Title: FKBP35 (Peptidyl-prolyl cis-trans isomerase FKBP35), Plasmodium falciparum [Q8I4V8]

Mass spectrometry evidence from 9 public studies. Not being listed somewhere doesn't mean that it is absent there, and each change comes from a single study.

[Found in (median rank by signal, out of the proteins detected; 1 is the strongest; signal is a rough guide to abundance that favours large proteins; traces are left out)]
* ookinetes	no. 120 of 1400 (1 study)
* asexual blood stage (Plasmodium falciparum with Homo sapiens)	no. 330 of 5900 (1 study)
* cultured cells	no. 270 of 3500 (3 studies, 260 to 380)
* stage V gametocytes	no. 270 of 2300 (1 study)
* gametocytes	no. 480 of 3300 (2 studies, 360 to 600)

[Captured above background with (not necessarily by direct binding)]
* GFP-trap pull-downs from nuclear extract of mixed-stage asexual Plasmodium falciparum 3D7 parasites; BDP1-GFP pull-down vs control beads: 3.2x (n=4)
* streptavidin pull-downs from Plasmodium falciparum 3D7 blood-stage parasites expressing 2xFKBP-PfVAP and FRB-miniTurbo; rapalog-induced miniTurbo recruitment to PfVAP vs no rapalog: 3.9x (n=3)